**Desmoglein-3 (DSG2) in Canis lupus**

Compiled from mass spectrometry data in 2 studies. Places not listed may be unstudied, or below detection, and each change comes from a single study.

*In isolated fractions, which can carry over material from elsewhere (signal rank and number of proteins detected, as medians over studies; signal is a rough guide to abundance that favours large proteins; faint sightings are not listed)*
- cecum, mucus  rank 510 of 2700 (1 study)
- proximal colon, mucus  rank 660 of 3200 (1 study)
- distal colon, mucus  rank 750 of 3600 (1 study)
- ileum, mucus  rank 940 of 3100 (1 study)

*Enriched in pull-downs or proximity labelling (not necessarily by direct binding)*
- OSBP-TurboID vs wild-type cells without TurboID [streptavidin pull-downs from canine MDCK cells stably expressing OSBP-TurboID-HA vs streptavidin pull-downs from wild-type canine MDCK cells without TurboID]: 39× (n=3)